== HexCer 14:1;O2/20:0;O ==

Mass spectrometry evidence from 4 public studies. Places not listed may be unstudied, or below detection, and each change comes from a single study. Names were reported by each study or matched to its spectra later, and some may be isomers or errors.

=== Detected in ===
bulb (Allium sativum) [1 study]
fruit (Fragaria x ananassa) [1 study]
jejunum lumen (Homo sapiens) [1 study]
blood serum (Homo sapiens) [1 study]
leaf (Ocimum basilicum) [1 study]
blood plasma (Rattus norvegicus) [1 study]

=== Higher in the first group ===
blood plasma of rats fed a high-fat diet | after meal vs before meal, high-fat diet | 1.8× (n=10)